Title: pxpB, 5-oxoprolinase subunit B, Escherichia coli [P0AAV4]

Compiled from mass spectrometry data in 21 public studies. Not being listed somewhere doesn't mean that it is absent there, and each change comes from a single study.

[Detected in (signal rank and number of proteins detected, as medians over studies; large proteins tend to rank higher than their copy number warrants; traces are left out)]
• biofilm  no. 1300 of 2400 (1 study)
• cultured cells  no. 1300 of 2200 (17 studies, middle half 990 to 1500)
• cultured cells (Escherichia coli with Escherichia phage hildybeyeler)  no. 1400 of 2400 (1 study)

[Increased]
• soluble fraction of E. coli delta metC cells grown in minimal medium to stationary phase | Resc4 expression vs natural metC expression | 2.2× (n=3)

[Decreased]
• Escherichia coli K-12 cells | editing-deficient IleRS vs wild-type IleRS, both with clpB deletion and valine added | quantified only in wt Val (n=4)
• Escherichia coli cells grown in M9 minimal medium | glucose plus casamino acids vs glucose only, strain LY177 | 1.6× (n=3)